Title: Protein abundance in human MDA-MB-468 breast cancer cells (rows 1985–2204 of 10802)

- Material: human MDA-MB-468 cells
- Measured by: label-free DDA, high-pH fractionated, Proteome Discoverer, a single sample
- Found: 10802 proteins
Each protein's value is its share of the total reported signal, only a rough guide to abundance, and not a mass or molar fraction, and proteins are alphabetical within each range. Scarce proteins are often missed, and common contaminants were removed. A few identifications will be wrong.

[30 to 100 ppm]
Gene name	Protein
ABLIM1	Actin-binding LIM protein 1
ADRM1	Proteasomal ubiquitin receptor ADRM1
AGFG1	Arf-GAP domain and FG repeat-containing protein 1
AGRN	Agrin
AHCYL1	S-adenosylhomocysteine hydrolase-like protein 1
AKAP12	A-kinase anchor protein 12
ALDH1L2	Mitochondrial 10-formyltetrahydrofolate dehydrogenase
AP1G2	AP-1 complex subunit gamma-like 2
ARFGAP3	ADP-ribosylation factor GTPase-activating protein 3
ARHGEF12	Rho guanine nucleotide exchange factor 12
ARL1	ADP-ribosylation factor-like protein 1
ATP6V1D	V-type proton ATPase subunit D
ATRX	Transcriptional regulator ATRX
BAG3	BAG family molecular chaperone regulator 3
BCAT2	Branched-chain-amino-acid aminotransferase, mitochondrial
BSG	Basigin
C3	Complement C3
CAMSAP1	Calmodulin-regulated spectrin-associated protein 1
CAPN7	Calpain-7
CARHSP1	Calcium-regulated heat-stable protein 1
CAVIN1	Caveolae-associated protein 1
CC2D1B	Coiled-coil and C2 domain-containing protein 1B
CD82	CD82 antigen
CDC40	Pre-mRNA-processing factor 17
CDC42BPG	Serine/threonine-protein kinase MRCK gamma
CDK5RAP3	CDK5 regulatory subunit-associated protein 3
CERS2	Ceramide synthase 2
CHAMP1	Chromosome alignment-maintaining phosphoprotein 1
COG1	Conserved oligomeric Golgi complex subunit 1
COG3	Conserved oligomeric Golgi complex subunit 3
COG4	Conserved oligomeric Golgi complex subunit 4
CRK	Adapter molecule crk
CTBP1	C-terminal-binding protein 1
CTBP2	C-terminal-binding protein 2
CUL7	Cullin-7
CYP27A1	Sterol 26-hydroxylase, mitochondrial
DCAF1	DDB1- and CUL4-associated factor 1
DCTN3	Dynactin subunit 3
DDI2	Protein DDI1 homolog 2
DDX10	Probable ATP-dependent RNA helicase DDX10
DDX54	ATP-dependent RNA helicase DDX54
DFFA	DNA fragmentation factor subunit alpha
DHX36	ATP-dependent DNA/RNA helicase DHX36
DHX8	ATP-dependent RNA helicase DHX8
DLG1	Disks large homolog 1
DNAJA3	DnaJ homolog subfamily A member 3, mitochondrial
DNASE2	Deoxyribonuclease-2-alpha
DRAP1	Dr1-associated corepressor
EBP	3-beta-hydroxysteroid-Delta(8),Delta(7)-isomerase
ELP1	Elongator complex protein 1
ERC1	ELKS/Rab6-interacting/CAST family member 1
F11R	Junctional adhesion molecule A
FAH	Fumarylacetoacetase
FAM162A	Protein FAM162A
FAT1	Protocadherin Fat 1
FKBP2	Peptidyl-prolyl cis-trans isomerase FKBP2
FRYL	Protein furry homolog-like
FXR2	RNA-binding protein FXR2
GRIPAP1	GRIP1-associated protein 1
GRWD1	Glutamate-rich WD repeat-containing protein 1
GSTM3	Glutathione S-transferase Mu 3
GTF3C4	General transcription factor 3C polypeptide 4
HACD3	Very-long-chain (3R)-3-hydroxyacyl-CoA dehydratase 3
HAGH	Hydroxyacylglutathione hydrolase, mitochondrial
HEATR5B	HEAT repeat-containing protein 5B
HECTD1	E3 ubiquitin-protein ligase HECTD1
HGS	Hepatocyte growth factor-regulated tyrosine kinase substrate
HMCES	Abasic site processing protein HMCES
HNMT	Histamine N-methyltransferase
HSPA14	Heat shock 70 kDa protein 14
IFT25	Intraflagellar transport protein 25 homolog
IGF2BP2	Insulin-like growth factor 2 mRNA-binding protein 2
INTS3	Integrator complex subunit 3
IRF3	Interferon regulatory factor 3
IST1	IST1 homolog
KIAA1671	Uncharacterized protein KIAA1671
KLC2	Kinesin light chain 2
KPNA4	Importin subunit alpha-3
LACTB2	Endoribonuclease LACTB2
LANCL1	Glutathione S-transferase LANCL1
LIG3	DNA ligase 3
LUC7L3	Luc7-like protein 3
MAD1L1	Mitotic spindle assembly checkpoint protein MAD1
MAN2A1	Alpha-mannosidase 2
MAP1B	Microtubule-associated protein 1B
MAP2K1	Dual specificity mitogen-activated protein kinase kinase 1
MAP2K2	Dual specificity mitogen-activated protein kinase kinase 2
MAP3K20	Mitogen-activated protein kinase kinase kinase 20
MAPK3	Mitogen-activated protein kinase 3
MBOAT7	Membrane-bound acylglycerophosphatidylinositol O-acyltransferase MBOAT7
MED1	Mediator of RNA polymerase II transcription subunit 1
MGST1	Microsomal glutathione S-transferase 1
MORC2	ATPase MORC2
MPHOSPH10	U3 small nucleolar ribonucleoprotein protein MPP10
MPP7	MAGUK p55 subfamily member 7
MRPL1	Large ribosomal subunit protein uL1m
MRPL19	Large ribosomal subunit protein bL19m
MRPL9	Large ribosomal subunit protein bL9m
MRPS25	Small ribosomal subunit protein mS25
MRPS7	Small ribosomal subunit protein uS7m
MTA1	Metastasis-associated protein MTA1
MTX1	Metaxin-1
MUC1	Mucin-1
MYCBP2	E3 ubiquitin-protein ligase MYCBP2
NAA25	N-alpha-acetyltransferase 25, NatB auxiliary subunit
NAV1	Neuron navigator 1
NCEH1	Neutral cholesterol ester hydrolase 1
NCOA5	Nuclear receptor coactivator 5
NDUFA13	NADH dehydrogenase [ubiquinone] 1 alpha subcomplex subunit 13
NDUFB11	NADH dehydrogenase [ubiquinone] 1 beta subcomplex subunit 11, mitochondrial
NFS1	Cysteine desulfurase
NIT1	Deaminated glutathione amidase
NOL7	U3 small nucleolar RNA-associated protein NOL7
NOLC1	Nucleolar and coiled-body phosphoprotein 1
NTPCR	Cancer-related nucleoside-triphosphatase
NUDCD3	NudC domain-containing protein 3
NUP160	Nuclear pore complex protein Nup160
NUP50	Nuclear pore complex protein Nup50
NUP62	Nuclear pore glycoprotein p62
OCIAD1	OCIA domain-containing protein 1
OSBPL9	Oxysterol-binding protein-related protein 9
OXSR1	Serine/threonine-protein kinase OSR1
PALM2AKAP2	PALM2-AKAP2 fusion protein
PAPSS2	Bifunctional 3'-phosphoadenosine 5'-phosphosulfate synthase 2
PARP2	Poly [ADP-ribose] polymerase 2
PARVA	Alpha-parvin
PELP1	Proline-, glutamic acid- and leucine-rich protein 1
PFKM	ATP-dependent 6-phosphofructokinase, muscle type
PGM2L1	Glucose 1,6-bisphosphate synthase
PICALM	Phosphatidylinositol-binding clathrin assembly protein
PLCG1	1-phosphatidylinositol 4,5-bisphosphate phosphodiesterase gamma-1
PLP2	Proteolipid protein 2
PLSCR1	Phospholipid scramblase 1
PNPLA6	Patatin-like phospholipase domain-containing protein 6
PODXL	Podocalyxin
POLR1G	DNA-directed RNA polymerase I subunit RPA34
PPAN	Suppressor of SWI4 1 homolog
PPAT	Amidophosphoribosyltransferase
PPFIBP1	Liprin-beta-1
PPIH	Peptidyl-prolyl cis-trans isomerase H
PPP6C	Serine/threonine-protein phosphatase 6 catalytic subunit
PRRC1	Protein PRRC1
PSMD9	26S proteasome non-ATPase regulatory subunit 9
PUM1	Pumilio homolog 1
PUM3	Pumilio homolog 3
PXN	Paxillin
RAB25	Ras-related protein Rab-25
RABGGTA	Geranylgeranyl transferase type-2 subunit alpha
RAD21	Double-strand-break repair protein rad21 homolog
RBM10	RNA-binding protein 10
RBM22	Pre-mRNA-splicing factor RBM22
RETSAT	All-trans-retinol 13,14-reductase
REXO2	Oligoribonuclease, mitochondrial
RFC1	Replication factor C subunit 1
RFC3	Replication factor C subunit 3
RHPN2	Rhophilin-2
ROCK1	Rho-associated protein kinase 1
RPF2	Ribosome production factor 2 homolog
RTN3	Reticulon-3
SAMHD1	Deoxynucleoside triphosphate triphosphohydrolase SAMHD1
SCAMP3	Secretory carrier-associated membrane protein 3
SCCPDH	Saccharopine dehydrogenase-like oxidoreductase
SCYL2	SCY1-like protein 2
SEC24A	Protein transport protein Sec24A
SLC25A6	ADP/ATP translocase 3
SLC35B2	Adenosine 3'-phospho 5'-phosphosulfate transporter 1
SLC4A1AP	Kanadaptin
SLC4A2	Anion exchange protein 2
SMARCE1	SWI/SNF-related matrix-associated actin-dependent regulator of chromatin subfamily E member 1
SNW1	SNW domain-containing protein 1
SPCS1	Signal peptidase complex subunit 1
SPECC1L	Cytospin-A
SPINT2	Kunitz-type protease inhibitor 2
SSH3	Protein phosphatase Slingshot homolog 3
STIM1	Stromal interaction molecule 1
STX5	Syntaxin-5
SUCLA2	Succinate--CoA ligase [ADP-forming] subunit beta, mitochondrial
SUN1	SUN domain-containing protein 1
SYAP1	Synapse-associated protein 1
TAF15	TATA-binding protein-associated factor 2N
TAOK3	Serine/threonine-protein kinase TAO3
TAP2	Antigen peptide transporter 2
TBC1D15	TBC1 domain family member 15
TBC1D17	TBC1 domain family member 17
TBC1D4	TBC1 domain family member 4
TBC1D9B	TBC1 domain family member 9B
TERF2IP	Telomeric repeat-binding factor 2-interacting protein 1
TFIP11	Tuftelin-interacting protein 11
THUMPD1	THUMP domain-containing protein 1
TIMM50	Mitochondrial import inner membrane translocase subunit TIM50
TJP3	Tight junction protein ZO-3
TMEM205	Transmembrane protein 205
TMF1	TATA element modulatory factor
TNS3	Tensin-3
TPX2	Targeting protein for Xklp2
TRIM47	E3 ubiquitin-protein ligase TRIM47
TRMU	Mitochondrial tRNA-specific 2-thiouridylase 1
TRPS1	Zinc finger transcription factor Trps1
TTC9C	Tetratricopeptide repeat protein 9C
TUBG1	Tubulin gamma-1 chain
TXNRD2	Thioredoxin reductase 2, mitochondrial
UAP1	UDP-N-acetylhexosamine pyrophosphorylase
UBE2H	Ubiquitin-conjugating enzyme E2 H
UBE3A	Ubiquitin-protein ligase E3A
UHRF1	E3 ubiquitin-protein ligase UHRF1
UPF3B	Regulator of nonsense transcripts 3B
UQCRFS1	Cytochrome b-c1 complex subunit Rieske, mitochondrial
USP15	Ubiquitin carboxyl-terminal hydrolase 15
UTP15	U3 small nucleolar RNA-associated protein 15 homolog
VAMP7	Vesicle-associated membrane protein 7
VPS4B	Vacuolar protein sorting-associated protein 4B
VWA8	von Willebrand factor A domain-containing protein 8
WASL	Actin nucleation-promoting factor WASL
WDR12	Ribosome biogenesis protein WDR12
WDR26	WD repeat-containing protein 26
WDR3	WD repeat-containing protein 3
WDR43	WD repeat-containing protein 43
ZNF622	Cytoplasmic 60S subunit biogenesis factor ZNF622
ZNF787	Zinc finger protein 787
ZYX	Zyxin